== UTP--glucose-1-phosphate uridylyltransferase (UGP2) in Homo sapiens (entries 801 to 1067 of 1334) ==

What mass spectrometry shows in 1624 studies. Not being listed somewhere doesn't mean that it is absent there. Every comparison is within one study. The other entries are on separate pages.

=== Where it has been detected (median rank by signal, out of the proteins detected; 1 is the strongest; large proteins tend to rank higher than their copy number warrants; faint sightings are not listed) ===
* saliva (microbial community with Homo sapiens)  no. 620 of 1100 (1 study)
* frontal lobe  no. 1000 of 3000 (1 study)
* PC-3 and PC-3M cells  no. 940 of 2600 (1 study)
* NCM460 cells  no. 680 of 1300 (1 study)
* bone marrow reticulocytes  no. 770 of 1700 (1 study)
* 293T cells  no. 1400 of 5400 (2 studies, 1300 to 1400)
* occipital artery  no. 1200 of 4200 (1 study)
* menstrual blood-derived mesenchymal stem cells  no. 670 of 1300 (1 study)
* Hs 766T cells  no. 920 of 2400 (2 studies, 860 to 970)
* NLF cells  no. 1100 of 3600 (1 study)
* JHOC-5 cells  no. 1600 of 6900 (2 studies, 1200 to 1900)
* Jurkat cells  no. 1500 of 6200 (17 studies, middle half 1300 to 1700)
* jejunal enteroids  no. 1600 of 6700 (1 study)
* KM12 cells  no. 1400 of 5500 (2 studies, 700 to 2100)
* PEO1 cells  no. 1500 of 6300 (1 study)
* JJN-3 cells  no. 1800 of 8400 (1 study)
* EBC-1 cells  no. 1600 of 7100 (1 study)
* KYSE-270 cells  no. 1800 of 8300 (1 study)
* tubulointerstitium  no. 700 of 1300 (1 study)
* AMO-1 cells  no. 1200 of 3900 (2 studies, 1100 to 1400)
* acute myeloid leukemia cells  no. 1300 of 4300 (1 study)
* cultured adipocytes  no. 1500 of 6000 (1 study)
* DKFZ-BT40 cells  no. 1500 of 5600 (1 study)
* HEK293A cells  no. 1300 of 4400 (1 study)
* Flp-In T-REx 293 cells  no. 1800 of 8300 (1 study)
* SiHa cells  no. 760 of 1400 (1 study)
* C-28/I2 cells  no. 1200 of 3800 (1 study)
* LUHMES cells  no. 1400 of 4700 (2 studies, 760 to 2000)
* SEM cells  no. 1800 of 8100 (1 study)
* HEK293 cells  no. 1500 of 5700 (46 studies, middle half 1200 to 1800)
* stem cell-derived islets  no. 1400 of 4700 (1 study)
* CuFi-5 cells  no. 1300 of 3700 (1 study)
* SK-N-BE(2) cells  no. 1700 of 6600 (2 studies, 1600 to 1800)
* HCT-15 cells  no. 1600 of 5900 (2 studies, 540 to 2600)
* amniotic fluid cells  no. 990 of 2200 (2 studies, 770 to 1200)
* T-REx-293 cells  no. 1800 of 7100 (2 studies, 1300 to 2300)
* mature scar  no. 790 of 1400 (1 study)
* Huh7 xenograft tumor (Homo sapiens with Mus musculus)  no. 1400 of 4400 (1 study)
* Flp-In 293 cells  no. 1900 of 7700 (1 study)
* HMC3 cells  no. 1900 of 8100 (2 studies, 1200 to 2700)
* LS174T cells  no. 1500 of 4700 (2 studies, 830 to 2100)
* HEK293T cells  no. 1600 of 5500 (41 studies, middle half 1200 to 2000)
* kidney organoids  no. 1400 of 3800 (2 studies, 1300 to 1400)
* PeTa cells  no. 1300 of 3700 (1 study)
* SK-N-BE(2) cells (Homo sapiens with Human alphaherpesvirus 3)  no. 1600 of 5600 (1 study)
* IGROV1 cells  no. 1600 of 5200 (1 study)
* endometrial organoids  no. 720 of 1100 (1 study)
* Huh7 cells (Homo sapiens with Dengue virus)  no. 950 of 1800 (1 study)
* gingiva  no. 850 of 1400 (1 study)
* lung alveoli  no. 920 of 1700 (1 study)
* Expi293F cells  no. 1300 of 3400 (1 study)
* KMS-34 cells  no. 1500 of 4700 (1 study)
* LNCaP cells  no. 1800 of 6100 (6 studies, 1200 to 2400)
* RD cells (Homo sapiens with Enterovirus A71)  no. 1200 of 2600 (1 study)
* SaOS-2 cells  no. 1900 of 7000 (1 study)
* pheochromocytoma cells  no. 1400 of 3600 (1 study)
* melanoma tumor  no. 1200 of 2700 (1 study)
* BT12 cells  no. 1100 of 2400 (1 study)
* duodenum  no. 910 of 1500 (1 study)
* OV231 cells  no. 2000 of 7200 (1 study)
* colon cancer cells  no. 1900 of 6100 (1 study)
* CHLA-266 cells  no. 1300 of 2700 (1 study)
* intestine  no. 1200 of 2200 (1 study)
* temporal artery  no. 1600 of 4200 (1 study)
* D283 Med cells  no. 2500 of 9600 (1 study)
* breast cell lines  no. 1200 of 2300 (1 study)
* LNCaP-abl cells  no. 1100 of 1900 (1 study)
* pancreatic cancer cell lines  no. 1500 of 3500 (1 study)
* SUIT-2.028 cells  no. 1100 of 1700 (1 study)
* LN-18 cells  no. 1300 of 2300 (1 study)
* VCaP cells  no. 2100 of 6300 (2 studies, 1600 to 2600)
* urine  no. 1300 of 2200 (3 studies, 640 to 1400)
* UM-UC-3 cells  no. 1800 of 4100 (2 studies, 1600 to 1900)
* infected red blood cells (Plasmodium falciparum with Homo sapiens)  no. 1200 of 1900 (1 study)
* cortical plate  no. 1400 of 2600 (1 study)
* MDA-MB-435 cells  no. 1300 of 2000 (1 study)
* ventricular zone  no. 1500 of 2600 (1 study)
* BE(2)-C cells  no. 2300 of 5400 (2 studies, 1800 to 2700)
* prostate tumor orthograft (Homo sapiens with Mus musculus)  no. 1700 of 3000 (1 study)
* H1688 cells  no. 1500 of 2200 (1 study)
* SU-DIPGXIII cells  no. 1600 of 2600 (1 study)
* N/TERT-1 keratinocytes  no. 2700 of 6900 (1 study)
* MKN45 cells  no. 1600 of 2400 (1 study)
* NBL-S cells  no. 2000 of 3900 (1 study)
* NUGC-4 cells  no. 1600 of 2300 (1 study)
* RERF-LC-KJ cells  no. 1900 of 3300 (1 study)
* RH36 cells  no. 2200 of 4300 (1 study)
* SW48 cells  no. 2100 of 3400 (1 study)
* SK-N-BE(2)-C cells  no. 2900 of 4700 (1 study)
* mammary xenograft tumor (Homo sapiens with Mus musculus)  no. 4600 of 8100 (1 study)

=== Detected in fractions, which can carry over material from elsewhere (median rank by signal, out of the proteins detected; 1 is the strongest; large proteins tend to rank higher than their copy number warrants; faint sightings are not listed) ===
* liver, microsomes  no. 53 of 3800 (1 study)
* DOK cells, migrasomes  no. 52 of 2300 (1 study)
* liver, S9 fraction  no. 34 of 850 (1 study)
* liver, low-speed pellet  no. 71 of 3600 (1 study)
* primary hepatocytes, culture medium  no. 41 of 870 (1 study)
* liver, RIPA-soluble fraction  no. 73 of 2200 (1 study)
* liver, mitochondria  no. 43 of 480 (1 study)
* breast milk, milk serum  no. 29 of 200 (1 study)
* neutrophils, cytosol  no. 85 of 1500 (1 study)
* glioblastoma cells, culture medium  no. 110 of 2300 (1 study)
* fibroblasts, cytosol  no. 200 of 6100 (1 study)
* JEG-3 cells, extracellular vesicles (Homo sapiens with Zika virus)  no. 100 of 1600 (1 study)
* fibroblasts, cytosol (Homo sapiens with Murine respirovirus)  no. 200 of 5900 (1 study)
* NCCIT cells, membranes  no. 160 of 3400 (1 study)
* Man-13 embryonic stem cells, culture medium  no. 140 of 2300 (1 study)
* PLB-985 cells, extracellular vesicles (Homo sapiens with Aspergillus fumigatus)  no. 120 of 1500 (1 study)
* iPSC-derived astrocytes, culture medium  no. 180 of 3100 (1 study)
* bronchial epithelial cells, mucus  no. 220 of 4000 (1 study)
* induced pluripotent stem cells, culture medium  no. 140 of 1600 (1 study)
* liver, RIPA-insoluble fraction  no. 140 of 1600 (1 study)
* hippocampus, RIPA buffer extract  no. 240 of 4200 (1 study)
* PLB-985 cells, extracellular vesicles  no. 140 of 1500 (1 study)
* nasal epithelial cells, mucus  no. 240 of 4000 (1 study)
* pancreatic stellate cells, culture medium  no. 180 of 2100 (1 study)
* JEG-3 cells, extracellular vesicles  no. 170 of 1600 (1 study)
* HUVEC, culture medium  no. 230 of 3100 (1 study)
* LNCaP cells, extracellular vesicles  no. 260 of 3800 (1 study)
* dermal fibroblasts, microfibrils  no. 70 of 270 (1 study)
* breast fibroblasts, extracellular vesicles  no. 150 of 1100 (1 study)
* adipocytes, culture medium  no. 180 of 1600 (1 study)
* MHCC97L cells, culture medium  no. 150 of 1100 (1 study)
* engineered vascular tissue, soluble extract  no. 430 of 8100 (1 study)
* blood, depleted of abundant proteins  no. 130 of 710 (1 study)
* MCF10A cells, extracellular vesicles  no. 220 of 2100 (1 study)
* brain, total lysate  no. 160 of 1100 (1 study)
* white matter, extracellular vesicles  no. 290 of 3500 (1 study)
* MDA-MB-231 cells, exosomes  no. 120 of 530 (1 study)
* circulating angiogenic cells, culture medium  no. 170 of 1100 (1 study)
* DiFi cells, extracellular nanoparticles  no. 180 of 1300 (1 study)
* metastatic melanoma tissue, extracellular vesicles  no. 400 of 6000 (1 study)
* MT-2 cells, culture medium (Homo sapiens with human T-lymphotropic virus 1)  no. 150 of 830 (1 study)
* Huh7 cells, culture medium  no. 200 of 1400 (1 study)
* LS1034 cells, culture medium  no. 410 of 5700 (1 study)
* stem cells from human exfoliated deciduous teeth, culture medium  no. 250 of 2100 (1 study)
* lung cancer cell lines, culture medium  no. 360 of 4100 (1 study)
* myotubes, culture medium  no. 280 of 2500 (1 study)
* H2228 cells, culture medium  no. 200 of 1300 (1 study)
* dental pulp stem cells, culture medium  no. 270 of 2300 (1 study)
* engineered vascular tissue, ECM-enriched extract (guanidine)  no. 500 of 7800 (1 study)
* H3255 cells, culture medium  no. 160 of 840 (1 study)
* K562 cells, NP-40-soluble fraction  no. 420 of 5400 (1 study)
* spinal microtissues, culture medium  no. 170 of 830 (1 study)
* 3D bone model, culture medium  no. 280 of 2300 (1 study)
* A549 cells, late endosomes (Homo sapiens with Influenza A virus)  no. 500 of 7200 (1 study)
* bone marrow mesenchymal stromal cells, culture medium  no. 260 of 1900 (1 study)
* virions (Human betaherpesvirus 5 with Homo sapiens)  no. 320 of 2800 (1 study)
* bronchoalveolar lavage fluid, depleted of abundant proteins  no. 250 of 1700 (1 study)
* induced pluripotent stem cells, mitochondria-enriched membranes  no. 350 of 3300 (1 study)
* placenta, extracellular matrix  no. 200 of 1100 (1 study)
* frontal cortex, high-speed pellet  no. 210 of 1100 (1 study)
* mesenchymal stromal cells, extracellular vesicles  no. 300 of 2200 (1 study)
* HBEC34-KT cells, culture medium  no. 460 of 5000 (1 study)
* HPDE cells, culture medium  no. 290 of 2000 (1 study)
* foreskin fibroblasts, cytoplasm  no. 510 of 5900 (1 study)
* SW480 cells, culture medium  no. 400 of 3700 (2 studies)
* keratinocytes, culture medium  no. 250 of 1400 (2 studies, 230 to 260)
* pancreatic cancer cell lines, culture medium  no. 440 of 4100 (1 study)
* cancer-associated fibroblasts, culture medium  no. 440 of 4100 (1 study)
* red blood cells, membranes  no. 230 of 1100 (1 study)
* T cells, extracellular vesicles  no. 160 of 560 (1 study)
* iPSC-derived cardiac fibroblast matrix, decellularized extracellular matrix  no. 520 of 5700 (1 study)
* Caco-2 cells, culture medium  no. 320 of 2100 (2 studies, 250 to 390)
* spinal cord, synaptoneurosomes  no. 520 of 5500 (1 study)
* NCI-H358 cells in decellularized lung scaffold, extracellular matrix extract (Homo sapiens with Rattus norvegicus)  no. 380 of 3000 (1 study)
* HCT116 cells, extracellular vesicles  no. 180 of 630 (1 study)
* LN-308 cells, culture medium  no. 230 of 1100 (1 study)
* prefrontal cortex, large extracellular vesicles  no. 180 of 620 (1 study)
* appendix, lysosome-enriched fraction  no. 340 of 2100 (1 study)
* omentum, extracellular matrix  no. 200 of 730 (1 study)
* MDA-MB-468 cells, culture medium  no. 360 of 2400 (1 study)
* pancreatic ductal adenocarcinoma cells, secretome  no. 410 of 3100 (1 study)
* H1650 cells, culture medium  no. 200 of 730 (1 study)
* iPSC-derived astrocytes, extracellular vesicles  no. 450 of 3600 (1 study)
* cerebral cortex, synaptoneurosomes  no. 550 of 5400 (1 study)
* adipose-derived mesenchymal stromal cells, culture medium  no. 460 of 3700 (2 studies, 240 to 690)
* brain, extracellular vesicles  no. 370 of 2400 (2 studies, 340 to 410)
* colorectal cancer cell lines, culture medium  no. 490 of 4100 (1 study)
* MDA-MB-231 cells, culture medium  no. 400 of 2700 (3 studies, 210 to 680)
* breast adipose tissue, extracellular vesicles  no. 380 of 2300 (1 study)
* A549 cells, early endosomes (Homo sapiens with Influenza A virus)  no. 690 of 7400 (1 study)
* platelets, secretome  no. 350 of 1900 (1 study)
* vascular smooth muscle cells, extracellular vesicles  no. 390 of 2300 (2 studies, 110 to 670)
* MDA-MB-231 cells, cytosol  no. 530 of 4200 (1 study)
* middle frontal gyrus, membranes  no. 340 of 1700 (1 study)
* SW480 cells, extracellular vesicles  no. 370 of 2000 (1 study)
* ASC52telo cells, extracellular vesicles  no. 510 of 3700 (1 study)
* MRC-5 cells, extracellular vesicles  no. 240 of 830 (1 study)
* HT-29 cells, extracellular vesicles  no. 410 of 2300 (1 study)
* U2OS cells, mitochondrial membranes  no. 530 of 3600 (1 study)
* MIA PaCa-2 cells, soluble fraction  no. 390 of 2000 (1 study)
* U937 cells, culture medium  no. 400 of 2100 (1 study)
* Caco-2 cells, extracellular vesicles  no. 360 of 1700 (1 study)
* iPSC-derived astrocytes, extracellular vesicles (Homo sapiens with JC polyomavirus)  no. 540 of 3600 (1 study)
* MDA-MB-231 cells, sheddome supernatant  no. 410 of 2100 (1 study)
* lung, soluble fraction  no. 430 of 2300 (1 study)
* A549 cells, culture medium  no. 480 of 2900 (2 studies, 420 to 550)
* aorta, anion exchange late peak  no. 370 of 1700 (1 study)
* aorta, whole extract  no. 400 of 2000 (1 study)
* fetal cortex cerebroids, cellular CHAPS-soluble fraction  no. 470 of 2700 (1 study)
* MCF-7 cells, extracellular vesicles  no. 440 of 2300 (2 studies, 350 to 520)
* 16HBE14o- cells, extracellular vesicles  no. 320 of 1200 (1 study)
* MOLM-14 cells, extracellular vesicles  no. 500 of 2800 (1 study)
* PC-3 cells, extracellular vesicles  no. 570 of 3600 (1 study)
* angular gyrus, sarkosyl-insoluble fraction  no. 820 of 7500 (1 study)
* H1975 cells, culture medium  no. 330 of 1200 (1 study)
* HT-29 cells, culture medium  no. 440 of 2200 (1 study)
* PANC-1 cells, culture medium  no. 510 of 2800 (1 study)
* Huh7 cells, cytoplasm  no. 740 of 5700 (1 study)
* amniotic fluid, extracellular vesicles  no. 620 of 4100 (2 studies, 430 to 820)
* HS-5 cells, culture medium  no. 430 of 1900 (1 study)
* fibroblasts, organelles (Homo sapiens with Murine respirovirus)  no. 800 of 6700 (1 study)
* HEK293T cells, gel filtration complex fractions  no. 390 of 1500 (1 study)
* Brodmann area 39 cortex, sarkosyl-insoluble fraction  no. 350 of 1200 (1 study)
* BEAS-2B cells, cytoplasm  no. 620 of 3800 (1 study)
* trophectoderm stem cells, extracellular vesicles  no. 480 of 2300 (1 study)
* IMR-90 cells, soluble fraction  no. 850 of 7100 (1 study)
* ascites, extracellular vesicles  no. 550 of 2900 (1 study)
* COLO 205 cells, culture medium  no. 490 of 2200 (1 study)
* MDA-MB-231 cells, extracellular vesicles  no. 460 of 1900 (3 studies, 20 to 470)
* fibroblasts, organelles  no. 870 of 6700 (1 study)
* HD-MB03 cells, nucleus  no. 500 of 2200 (1 study)
* cerebral organoids, extracellular vesicles  no. 380 of 1300 (1 study)
* AMO-1 cells, cell surface  no. 500 of 2200 (1 study)
* frontal cortex, aggregate-depleted supernatant  no. 420 of 1500 (1 study)
* MIA PaCa-2 cells, culture medium  no. 560 of 2600 (2 studies, 550 to 560)
* HT-1197 cells, amyloid fraction  no. 420 of 1500 (1 study)
* aorta, heparin cation exchange peak  no. 480 of 1900 (1 study)
* breast cancer cell lines, culture medium  no. 420 of 1500 (1 study)
* skin, cellular extract  no. 440 of 1500 (1 study)
* HEK293F cells, cytoplasm  no. 860 of 5700 (1 study)
* brain, sarkosyl-insoluble fraction  no. 570 of 2500 (1 study)
* fibroblasts, mitochondria-enriched membranes  no. 640 of 3100 (1 study)
* RPE1 cells, chromatin  no. 800 of 4600 (1 study)
* KM12L4a cells, culture medium  no. 620 of 2700 (1 study)
* U2OS cells, nucleus  no. 660 of 3100 (1 study)
* angular gyrus, Sarkosyl-soluble fraction  no. 760 of 4000 (1 study)
* ARPE-19 cells, extracellular vesicles  no. 500 of 1700 (1 study)
* seminal plasma, extracellular vesicles  no. 580 of 2200 (1 study)
* WI-26 fibroblasts, culture medium  no. 540 of 2000 (1 study)
* HEK293 cells, culture medium  no. 620 of 2500 (1 study)
* HNSCC cell lines, culture medium  no. 690 of 3000 (1 study)
* blood plasma, extracellular vesicles  no. 570 of 2000 (2 studies, 410 to 730)
* HCT116 cells, culture medium  no. 630 of 2400 (2 studies, 590 to 670)
* HCT116 cells, cytoplasm  no. 670 of 2700 (1 study)
* U2OS cells, mitochondria-enriched membranes  no. 840 of 3900 (1 study)
* COLO 205 cells, extracellular vesicles  no. 620 of 2100 (1 study)
* BLaER1 cells, chromatin  no. 940 of 4800 (1 study)
* naive pluripotent stem cells, chromatin  no. 1000 of 5600 (1 study)
* HEK293F cells, cytosol  no. 820 of 2900 (1 study)
* blood plasma, depleted of abundant proteins  no. 830 of 3000 (3 studies, 280 to 1200)
* HEK293 cells, soluble fraction  no. 1000 of 4200 (1 study)
* brain white matter, myelin  no. 1100 of 4600 (1 study)
* hippocampus, lysis buffer extract  no. 1100 of 4300 (1 study)
* neuroblastoma xenograft, plasma membrane  no. 1100 of 4400 (1 study)
* kidney organoids, extracellular matrix  no. 1000 of 3500 (1 study)
* fibroblasts, nucleus (Homo sapiens with Murine respirovirus)  no. 1400 of 6600 (1 study)
* fibroblasts, nucleus  no. 1400 of 6600 (1 study)
* kidney organoids, cellular fraction  no. 1100 of 4100 (1 study)
* retina, lysis buffer extract  no. 1200 of 4400 (1 study)
* NLF cells, plasma membrane  no. 1200 of 4300 (1 study)
* LAPC-4 cells, extracellular vesicles  no. 1400 of 5600 (1 study)
* 16HBE14o- cells, microvesicles (Homo sapiens with Mycobacteroides abscessus)  no. 1300 of 4500 (1 study)

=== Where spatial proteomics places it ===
* cytosol  U2OS cells, HFFF2 cells, HEK293 cells, THP-1 cells, iNeurons, HaCaT cells, A549 cells
* cytoplasm  MRC-5 cells, fibroblasts

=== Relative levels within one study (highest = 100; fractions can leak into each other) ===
* pleura cancer cell lines 100, thyroid cancer cells 79, kidney cancer cell lines 75, haematopoietic and lymphoid cancer cell lines 70, down to prostate cancer cell lines 38
* PC-3 cells 100, ABC-1 cells 32, RERF-LC-KJ cells 4
* HCC1143 cells 100, CAL-51 cells 98, BT-20 cells 81, MDA-MB-157 cells 68, down to T47D cells 43